Xenopus laevis Phosphoglycerate kinase (pgk1.L)

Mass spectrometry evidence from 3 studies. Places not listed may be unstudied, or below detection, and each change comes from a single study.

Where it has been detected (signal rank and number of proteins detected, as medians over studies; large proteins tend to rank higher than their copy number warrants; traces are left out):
• D11 blastomere | no. 71 of 430 (1 study)
• animal cap blastomeres | no. 100 of 740 (1 study)

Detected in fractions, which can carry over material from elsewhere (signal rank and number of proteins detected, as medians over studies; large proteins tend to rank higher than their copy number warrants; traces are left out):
• D11 blastomere, aspirated subcellular portion | no. 240 of 1200 (1 study)
• egg extract, sucrose gradient fraction | no. 500 of 2000 (1 study)